# Felis catus protein disulfide-isomerase (TXNDC5)

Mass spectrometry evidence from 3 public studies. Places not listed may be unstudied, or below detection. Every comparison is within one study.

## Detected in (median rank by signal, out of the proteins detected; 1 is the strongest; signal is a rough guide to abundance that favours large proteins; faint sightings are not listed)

oocytes | #250 of 3200 (1 study)
renal medulla | #430 of 2400 (1 study)
renal cortex | #530 of 2600 (1 study)
connective tissue | #720 of 1800 (1 study)